PP_4943 Glycosyl transferase in Pseudomonas putida

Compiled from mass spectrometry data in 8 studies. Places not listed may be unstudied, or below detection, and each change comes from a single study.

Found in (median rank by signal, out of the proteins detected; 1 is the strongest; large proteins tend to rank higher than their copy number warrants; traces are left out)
- cultured cells [rank 1300 of 2100 (8 studies, middle half 1300 to 1600)]

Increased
- engineered Pseudomonas putida KT2440 strain grown in M9 minimal medium; p-coumarate added to D-alanine and L-malate vs D-alanine and L-malate alone: 1.6x (n=3)

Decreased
- Pseudomonas putida KT2440 CRISPRi strains engineered for isoprenol production; CRISPRi PP_0368+PP_0528+PP_0812 vs control strain: quantified only in control (n=3)
- Pseudomonas putida KT2440 CRISPRi strains engineered for isoprenol production; CRISPRi PP_0751+PP_4191 vs control strain: 2.4x (n=3)